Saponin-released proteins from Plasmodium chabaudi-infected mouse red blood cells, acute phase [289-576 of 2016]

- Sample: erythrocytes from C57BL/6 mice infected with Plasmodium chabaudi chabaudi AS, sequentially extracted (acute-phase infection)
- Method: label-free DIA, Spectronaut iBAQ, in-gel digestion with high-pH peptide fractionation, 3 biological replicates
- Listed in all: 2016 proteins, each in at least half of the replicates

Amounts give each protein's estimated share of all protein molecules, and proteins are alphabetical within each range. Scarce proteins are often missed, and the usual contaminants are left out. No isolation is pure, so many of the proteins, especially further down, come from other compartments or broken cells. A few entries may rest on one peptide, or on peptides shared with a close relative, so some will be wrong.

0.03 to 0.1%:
Gene,Protein name,Organism
Acads,"Short-chain specific acyl-CoA dehydrogenase, mitochondrial",Mus musculus
Aldh18a1,Delta-1-pyrroline-5-carboxylate synthase,Mus musculus
Atp6v1a,V-type proton ATPase catalytic subunit A,Mus musculus
Blmh,Bleomycin hydrolase,Mus musculus
Cct8,T-complex protein 1 subunit theta,Mus musculus
Cd36,Platelet glycoprotein 4,Mus musculus
Cpt2,"Carnitine O-palmitoyltransferase 2, mitochondrial",Mus musculus
Dars1,"Aspartate--tRNA ligase, cytoplasmic",Mus musculus
Ech1,"Delta(3,5)-Delta(2,4)-dienoyl-CoA isomerase, mitochondrial",Mus musculus
Echs1,"Enoyl-CoA hydratase, mitochondrial",Mus musculus
Eif5a,Eukaryotic translation initiation factor 5A-1,Mus musculus
Exoc3l4,Exocyst complex component 3-like protein 4,Mus musculus
Fga,Fibrinogen alpha chain,Mus musculus
Fis1,Mitochondrial fission 1 protein,Mus musculus
G6pdx,Glucose-6-phosphate 1-dehydrogenase X,Mus musculus
Ganab,Neutral alpha-glucosidase AB,Mus musculus
Gatm,"Glycine amidinotransferase, mitochondrial",Mus musculus
Gfm1,"Elongation factor G, mitochondrial",Mus musculus
Gls,"Glutaminase kidney isoform, mitochondrial",Mus musculus
Gnb2,Guanine nucleotide-binding protein G(I)/G(S)/G(T) subunit beta-2,Mus musculus
Gps1,COP9 signalosome complex subunit 1,Mus musculus
Grhpr,Glyoxylate reductase/hydroxypyruvate reductase,Mus musculus
Gsr,"Glutathione reductase, mitochondrial",Mus musculus
Hibadh,"3-hydroxyisobutyrate dehydrogenase, mitochondrial",Mus musculus
Hibch,"3-hydroxyisobutyryl-CoA hydrolase, mitochondrial",Mus musculus
Iars2,"Isoleucine--tRNA ligase, mitochondrial",Mus musculus
Iba57,"Iron-sulfur cluster assembly factor IBA57, mitochondrial",Mus musculus
Idi1,Isopentenyl-diphosphate Delta-isomerase 1,Mus musculus
Lap3,Cytosol aminopeptidase,Mus musculus
Me2,"NAD-dependent malic enzyme, mitochondrial",Mus musculus
Naxd,ATP-dependent (S)-NAD(P)H-hydrate dehydratase,Mus musculus
Nfu1,"NFU1 iron-sulfur cluster scaffold homolog, mitochondrial",Mus musculus
Oxct1,"Succinyl-CoA:3-ketoacid coenzyme A transferase 1, mitochondrial",Mus musculus
Pa2g4,Proliferation-associated protein 2G4,Mus musculus
PCHAS_0313900,"acyl-CoA synthetase, putative",Plasmodium chabaudi
PCHAS_0412600,"HSP20-like chaperone, putative",Plasmodium chabaudi
PCHAS_0606600,"eukaryotic translation initiation factor 3 subunit C, putative",Plasmodium chabaudi
PCHAS_0612100,"non-SERCA-type Ca2+ -transporting P-ATPase, putative",Plasmodium chabaudi
PCHAS_0914400,"heat shock protein 90, putative",Plasmodium chabaudi
PCHAS_0923000,"protein phosphatase, putative",Plasmodium chabaudi
PCHAS_0928300,"conserved oligomeric Golgi complex subunit 2, putative",Plasmodium chabaudi
PCHAS_1019200,"protein arginine N-methyltransferase 1, putative",Plasmodium chabaudi
PCHAS_1101100,"rhoptry-associated protein 2/3, putative",Plasmodium chabaudi
PCHAS_1370100,"exported protein IBIS1, putative",Plasmodium chabaudi
PCHAS_1417700,"zinc finger protein, putative",Plasmodium chabaudi
PCHAS_1447600,"protein transport protein SEC13, putative",Plasmodium chabaudi
Pdha1,"Pyruvate dehydrogenase E1 component subunit alpha, somatic form, mitochondrial",Mus musculus
Pdk3,"[Pyruvate dehydrogenase (acetyl-transferring)] kinase isozyme 3, mitochondrial",Mus musculus
Pmpca,Mitochondrial-processing peptidase subunit alpha,Mus musculus
Prdx5,"Peroxiredoxin-5, mitochondrial",Mus musculus
Psma1,Proteasome subunit alpha type-1,Mus musculus
Psma5,Proteasome subunit alpha type-5,Mus musculus
Psma7,Proteasome subunit alpha type-7,Mus musculus
Psmb2,Proteasome subunit beta type-2,Mus musculus
Psmb5,Proteasome subunit beta type-5,Mus musculus
Rab1a,Ras-related protein Rab-1A,Mus musculus
Rab8b,Ras-related protein Rab-8B,Mus musculus
Rps10,Small ribosomal subunit protein eS10,Mus musculus
Rps13,Small ribosomal subunit protein uS15,Mus musculus
Rps9,Small ribosomal subunit protein uS4,Mus musculus
Tpi1,Triosephosphate isomerase,Mus musculus
Tpp2,Tripeptidyl-peptidase 2,Mus musculus
Tuba1a,Tubulin alpha-1A chain,Mus musculus
Vars1,Valine--tRNA ligase,Mus musculus

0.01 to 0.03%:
Gene,Description,Organism
Abca3,Phospholipid-transporting ATPase ABCA3,Mus musculus
Acaa1a,"3-ketoacyl-CoA thiolase A, peroxisomal",Mus musculus
Acad9,"Complex I assembly factor ACAD9, mitochondrial",Mus musculus
Acot2,"Acyl-coenzyme A thioesterase 2, mitochondrial",Mus musculus
Acot9,"Acyl-coenzyme A thioesterase 9, mitochondrial",Mus musculus
Ahcy,Adenosylhomocysteinase,Mus musculus
Aifm1,"Apoptosis-inducing factor 1, mitochondrial",Mus musculus
Ak2,"Adenylate kinase 2, mitochondrial",Mus musculus
Aldh1a7,"Aldehyde dehydrogenase, cytosolic 1",Mus musculus
Aldh9a1,4-trimethylaminobutyraldehyde dehydrogenase,Mus musculus
Ap1b1,AP-1 complex subunit beta-1,Mus musculus
Ap2m1,AP-2 complex subunit mu,Mus musculus
Apoa1,Apolipoprotein A-I,Mus musculus
Arf1,ADP-ribosylation factor 1,Mus musculus
Arg1,Arginase-1,Mus musculus
Arl6ip1,ADP-ribosylation factor-like protein 6-interacting protein 1,Mus musculus
Atl2,Atlastin-2,Mus musculus
Atl3,Atlastin-3,Mus musculus
Auh,"Methylglutaconyl-CoA hydratase, mitochondrial",Mus musculus
Bag2,BAG family molecular chaperone regulator 2,Mus musculus
Calu,Calumenin,Mus musculus
Capza2,F-actin-capping protein subunit alpha-2,Mus musculus
Cavin2,Caveolae-associated protein 2,Mus musculus
Cct2,T-complex protein 1 subunit beta,Mus musculus
Cct3,T-complex protein 1 subunit gamma,Mus musculus
Cct5,T-complex protein 1 subunit epsilon,Mus musculus
Cct6a,T-complex protein 1 subunit zeta,Mus musculus
Cct7,T-complex protein 1 subunit eta,Mus musculus
Cdc42,Cell division control protein 42 homolog,Mus musculus
Cmpk2,"UMP-CMP kinase 2, mitochondrial",Mus musculus
Cnpy2,Protein canopy homolog 2,Mus musculus
Coro1a,Coronin-1A,Mus musculus
Cps1,"Carbamoyl-phosphate synthase [ammonia], mitochondrial",Mus musculus
Crat,Carnitine O-acetyltransferase,Mus musculus
Creg1,Protein CREG1,Mus musculus
Dars2,"Aspartate--tRNA ligase, mitochondrial",Mus musculus
Dhfr,Dihydrofolate reductase,Mus musculus
Dnajb11,DnaJ homolog subfamily B member 11,Mus musculus
Drg1,Developmentally-regulated GTP-binding protein 1,Mus musculus
Dsp,Desmoplakin,Mus musculus
Eci1,"Enoyl-CoA delta isomerase 1, mitochondrial",Mus musculus
Eci2,Enoyl-CoA delta isomerase 2,Mus musculus
Eif2s3x,"Eukaryotic translation initiation factor 2 subunit 3, X-linked",Mus musculus
Eif3i,Eukaryotic translation initiation factor 3 subunit I,Mus musculus
Eif4a1,Eukaryotic initiation factor 4A-I,Mus musculus
Endod1,Endonuclease domain-containing 1 protein,Mus musculus
Ethe1,"Persulfide dioxygenase ETHE1, mitochondrial",Mus musculus
Fahd1,"Oxaloacetate tautomerase FAHD1, mitochondrial",Mus musculus
Fermt3,Fermitin family homolog 3,Mus musculus
Gcdh,"Glutaryl-CoA dehydrogenase, mitochondrial",Mus musculus
Gdi2,Rab GDP dissociation inhibitor beta,Mus musculus
Glod4,Glyoxalase domain-containing protein 4,Mus musculus
Glrx5,"Glutaredoxin-related protein 5, mitochondrial",Mus musculus
Glud1,"Glutamate dehydrogenase 1, mitochondrial",Mus musculus
Gnb1,Guanine nucleotide-binding protein G(I)/G(S)/G(T) subunit beta-1,Mus musculus
Hadh,"Hydroxyacyl-coenzyme A dehydrogenase, mitochondrial",Mus musculus
Hars1,"Histidine--tRNA ligase, cytoplasmic",Mus musculus
Hscb,Iron-sulfur cluster co-chaperone protein HscB,Mus musculus
Hsd17b10,3-hydroxyacyl-CoA dehydrogenase type-2,Mus musculus
Htatip2,Protein HTATIP2,Mus musculus
Ivd,"Isovaleryl-CoA dehydrogenase, mitochondrial",Mus musculus
Kars1,Lysine--tRNA ligase,Mus musculus
Lrpap1,Alpha-2-macroglobulin receptor-associated protein,Mus musculus
Lrpprc,"Leucine-rich PPR motif-containing protein, mitochondrial",Mus musculus
Lrrc59,Leucine-rich repeat-containing protein 59,Mus musculus
Mcts1,Malignant T-cell-amplified sequence 1,Mus musculus
Mdh1,"Malate dehydrogenase, cytoplasmic",Mus musculus
Mmut,"Methylmalonyl-CoA mutase, mitochondrial",Mus musculus
Mpp2,MAGUK p55 subfamily member 2,Mus musculus
Mrps28,Small ribosomal subunit protein bS1m,Mus musculus
Mrps34,Small ribosomal subunit protein mS34,Mus musculus
Myh9,Myosin-9,Mus musculus
Naxe,NAD(P)H-hydrate epimerase,Mus musculus
Ndufa12,NADH dehydrogenase [ubiquinone] 1 alpha subcomplex subunit 12,Mus musculus
Nipsnap3b,Protein NipSnap homolog 3B,Mus musculus
Nme2,Nucleoside diphosphate kinase B,Mus musculus
Nme4,"Nucleoside diphosphate kinase, mitochondrial",Mus musculus
Nmnat3,Nicotinamide/nicotinic acid mononucleotide adenylyltransferase 3,Mus musculus
Nucb1,Nucleobindin-1,Mus musculus
Nudt19,Acyl-coenzyme A diphosphatase NUDT19,Mus musculus
Pabpc1,Polyadenylate-binding protein 1,Mus musculus
Paics,Bifunctional phosphoribosylaminoimidazole carboxylase/phosphoribosylaminoimidazole succinocarboxamide synthetase,Mus musculus
Pcbp1,Poly(rC)-binding protein 1,Mus musculus
PCHAS_0109700,"transketolase, putative",Plasmodium chabaudi
PCHAS_0111000,"eukaryotic translation initiation factor 3 subunit L, putative",Plasmodium chabaudi
PCHAS_0111600,"6-cysteine protein P12, putative",Plasmodium chabaudi
PCHAS_0201900,"selenocysteine-specific elongation factor, putative",Plasmodium chabaudi
PCHAS_0202200,"phenylalanine--tRNA ligase alpha subunit, putative",Plasmodium chabaudi
PCHAS_0208600,"aspartate--tRNA ligase, putative",Plasmodium chabaudi
PCHAS_0305800,"26S proteasome regulatory subunit RPN1, putative",Plasmodium chabaudi
PCHAS_0313100,"protein transport protein SEC31, putative",Plasmodium chabaudi
PCHAS_0316700,"thioesterase/thiol ester dehydrase-isomerase, putative",Plasmodium chabaudi
PCHAS_0404700,"transporter, putative",Plasmodium chabaudi
PCHAS_0405700,"FAD-dependent glycerol-3-phosphate dehydrogenase, putative",Plasmodium chabaudi
PCHAS_0408500,"asparagine synthetase [glutamine-hydrolyzing], putative",Plasmodium chabaudi
PCHAS_0415500,"40S ribosomal protein S15A, putative",Plasmodium chabaudi
PCHAS_0509300,"Eps15-like protein, putative",Plasmodium chabaudi
PCHAS_0518800,"methionine--tRNA ligase, putative",Plasmodium chabaudi
PCHAS_0519600,"conserved Plasmodium protein, unknown function",Plasmodium chabaudi
PCHAS_0617100,"serine--tRNA ligase, putative",Plasmodium chabaudi
PCHAS_0625100,tryptophan-rich protein,Plasmodium chabaudi
PCHAS_0702100,fam-a protein,Plasmodium chabaudi
PCHAS_0709700,"conserved Plasmodium protein, unknown function",Plasmodium chabaudi
PCHAS_0713600,"tudor staphylococcal nuclease, putative",Plasmodium chabaudi
PCHAS_0719200,"2-oxoglutarate dehydrogenase E1 component, putative",Plasmodium chabaudi
PCHAS_0728300,"bifunctional dihydrofolate reductase-thymidylate synthase, putative",Plasmodium chabaudi
PCHAS_0803900,"importin-7, putative",Plasmodium chabaudi
PCHAS_0809200,"ATP-dependent protease ATPase subunit ClpY, putative",Plasmodium chabaudi
PCHAS_0811100,"conserved protein, unknown function",Plasmodium chabaudi
PCHAS_0813700,"alkaline phosphatase, putative",Plasmodium chabaudi
PCHAS_0825100,"polyadenylate-binding protein 2, putative",Plasmodium chabaudi
PCHAS_0833400,"M18 aspartyl aminopeptidase, putative",Plasmodium chabaudi
PCHAS_0834700,"mitochondrial-processing peptidase subunit beta, putative",Plasmodium chabaudi
PCHAS_0837700,"haloacid dehalogenase-like hydrolase, putative",Plasmodium chabaudi
PCHAS_0900500,fam-a protein,Plasmodium chabaudi
PCHAS_0901400,"phenylalanine--tRNA ligase beta subunit, putative",Plasmodium chabaudi
PCHAS_0903000,"translocon component PTEX88, putative",Plasmodium chabaudi
PCHAS_0907100,"RNA-binding protein, putative",Plasmodium chabaudi
PCHAS_0914500,"insulinase, putative",Plasmodium chabaudi
PCHAS_0916100,"conserved protein, unknown function",Plasmodium chabaudi
PCHAS_0917600,"exported protein 1, putative",Plasmodium chabaudi
PCHAS_0921900,"kelch domain-containing protein, putative",Plasmodium chabaudi
PCHAS_0922100,"threonine--tRNA ligase, putative",Plasmodium chabaudi
PCHAS_0926900,fam-d protein,Plasmodium chabaudi
PCHAS_1001500,erythrocyte membrane antigen 1,Plasmodium chabaudi
PCHAS_1009400,"translocon component PTEX150, putative",Plasmodium chabaudi
PCHAS_1024300,"eukaryotic translation initiation factor 3 subunit H, putative",Plasmodium chabaudi
PCHAS_1033100,"CTP synthase, putative",Plasmodium chabaudi
PCHAS_1040400,"26S proteasome regulatory subunit RPN6, putative",Plasmodium chabaudi
PCHAS_1113000,"secreted ookinete protein, putative",Plasmodium chabaudi
PCHAS_1116900,"conserved protein, unknown function",Plasmodium chabaudi
PCHAS_1126500,"choline/ethanolaminephosphotransferase, putative",Plasmodium chabaudi
PCHAS_1131400,"serine/threonine protein phosphatase 5, putative",Plasmodium chabaudi
PCHAS_1134300,"zinc finger protein, putative",Plasmodium chabaudi
PCHAS_1137300,"glideosome-associated connector, putative",Plasmodium chabaudi
PCHAS_1142300,"conserved protein, unknown function",Plasmodium chabaudi
PCHAS_1143100,"alanine--tRNA ligase, putative",Plasmodium chabaudi
PCHAS_1145400,"membrane associated histidine-rich protein 1b, putative",Plasmodium chabaudi
PCHAS_1209700,"eukaryotic translation initiation factor 2 subunit beta, putative",Plasmodium chabaudi
PCHAS_1211600,"phosphoglucomutase, putative",Plasmodium chabaudi
PCHAS_1223500,"26S proteasome regulatory subunit RPN10, putative",Plasmodium chabaudi
PCHAS_1303600,fam-a protein,Plasmodium chabaudi
PCHAS_1304500,"trailer hitch homolog, putative",Plasmodium chabaudi
PCHAS_1312100,"histidine--tRNA ligase, putative",Plasmodium chabaudi
PCHAS_1313500,"M17 leucyl aminopeptidase, putative",Plasmodium chabaudi
PCHAS_1320700,"HSP90 co-chaperone p23, putative",Plasmodium chabaudi
PCHAS_1320800,"glucose-6-phosphate dehydrogenase-6-phosphogluconolactonase, putative",Plasmodium chabaudi
PCHAS_1326000,"ATP-dependent RNA helicase DBP5, putative",Plasmodium chabaudi
PCHAS_1334300,"26S proteasome regulatory subunit RPN2, putative",Plasmodium chabaudi
PCHAS_1344500,"SNARE protein, putative",Plasmodium chabaudi
PCHAS_1364700,"nucleoside transporter 1, putative",Plasmodium chabaudi
PCHAS_1370700,fam-a protein,Plasmodium chabaudi
PCHAS_1414900,"lipoate-protein ligase 1, putative",Plasmodium chabaudi
PCHAS_1426100,"conserved protein, unknown function",Plasmodium chabaudi
PCHAS_1431500,"proline--tRNA ligase, putative",Plasmodium chabaudi
PCHAS_1436200,"arginine--tRNA ligase, putative",Plasmodium chabaudi
PCHAS_1436700,"clathrin heavy chain, putative",Plasmodium chabaudi
PCHAS_1440000,"cAMP-dependent protein kinase regulatory subunit, putative",Plasmodium chabaudi
PCHAS_1454800,"conserved Plasmodium protein, unknown function",Plasmodium chabaudi
PCHAS_1460100,"ADP-ribosylation factor GTPase-activating protein 1, putative",Plasmodium chabaudi
PCHAS_1463400,"pre-mRNA-splicing factor RBM22, putative",Plasmodium chabaudi
PCHAS_1465300,"osmiophilic body protein G377, putative",Plasmodium chabaudi
Pdia2,Protein disulfide-isomerase A2,Mus musculus
Pgk1,Phosphoglycerate kinase 1,Mus musculus
Pkm,Pyruvate kinase PKM,Mus musculus
Pkp1,Plakophilin-1,Mus musculus
Pmpcb,Mitochondrial-processing peptidase subunit beta,Mus musculus
Pnpt1,"Polyribonucleotide nucleotidyltransferase 1, mitochondrial",Mus musculus
Ppa2,"Inorganic pyrophosphatase 2, mitochondrial",Mus musculus
Ppp1r7,Protein phosphatase 1 regulatory subunit 7,Mus musculus
Prps1,Ribose-phosphate pyrophosphokinase 1,Mus musculus
Psma2,Proteasome subunit alpha type-2,Mus musculus
Psma3,Proteasome subunit alpha type-3,Mus musculus
Psma4,Proteasome subunit alpha type-4,Mus musculus
Psma6,Proteasome subunit alpha type-6,Mus musculus
Psmb1,Proteasome subunit beta type-1,Mus musculus
Psmb3,Proteasome subunit beta type-3,Mus musculus
Psmb4,Proteasome subunit beta type-4,Mus musculus
Psmb6,Proteasome subunit beta type-6,Mus musculus
Psmc4,26S proteasome regulatory subunit 6B,Mus musculus
Psmd11,26S proteasome non-ATPase regulatory subunit 11,Mus musculus
Psmd13,26S proteasome non-ATPase regulatory subunit 13,Mus musculus
Ptgr3,Prostaglandin reductase-3,Mus musculus
Rab14,Ras-related protein Rab-14,Mus musculus
Rab8a,Ras-related protein Rab-8A,Mus musculus
Rexo2,"Oligoribonuclease, mitochondrial",Mus musculus
Rp2,Protein XRP2,Mus musculus
Rpl13,Large ribosomal subunit protein eL13,Mus musculus
Rpl18,Large ribosomal subunit protein eL18,Mus musculus
Rpl19,Large ribosomal subunit protein eL19,Mus musculus
Rpl21,Large ribosomal subunit protein eL21,Mus musculus
Rpl23,Large ribosomal subunit protein uL14,Mus musculus
Rpl24,Large ribosomal subunit protein eL24,Mus musculus
Rpl34,Large ribosomal subunit protein eL34,Mus musculus
Rpl35,Large ribosomal subunit protein uL29,Mus musculus
Rpl4,Large ribosomal subunit protein uL4,Mus musculus
Rpl5,Large ribosomal subunit protein uL18,Mus musculus
Rpl7a,Large ribosomal subunit protein eL8,Mus musculus
Rpl8,Large ribosomal subunit protein uL2,Mus musculus
Rps16,Small ribosomal subunit protein uS9,Mus musculus
Rps17,Small ribosomal subunit protein eS17,Mus musculus
Rps23,Small ribosomal subunit protein uS12,Mus musculus
Rps6,Small ribosomal subunit protein eS6,Mus musculus
Rpsa,Small ribosomal subunit protein uS2,Mus musculus
Rtn4,Reticulon-4,Mus musculus
Sgpp1,Sphingosine-1-phosphate phosphatase 1,Mus musculus
Sh3glb1,Endophilin-B1,Mus musculus
Slc16a10,Monocarboxylate transporter 10,Mus musculus
Slc44a2,Choline transporter-like protein 2,Mus musculus
Snx5,Sorting nexin-5,Mus musculus
Sphk1,Sphingosine kinase 1,Mus musculus
Spryd4,SPRY domain-containing protein 4,Mus musculus
Stx7,Syntaxin-7,Mus musculus
Tars1,"Threonine--tRNA ligase 1, cytoplasmic",Mus musculus
Tcp1,T-complex protein 1 subunit alpha,Mus musculus
Tkt,Transketolase,Mus musculus
Tsfm,"Elongation factor Ts, mitochondrial",Mus musculus
Tubb1,Tubulin beta-1 chain,Mus musculus
Ube2l6,Ubiquitin/ISG15-conjugating enzyme E2 L6,Mus musculus
Vcp,Transitional endoplasmic reticulum ATPase,Mus musculus
Xpnpep1,Xaa-Pro aminopeptidase 1,Mus musculus
Ybx1,Y-box-binding protein 1,Mus musculus
Ywhag,14-3-3 protein gamma,Mus musculus
Zw10,Centromere/kinetochore protein zw10 homolog,Mus musculus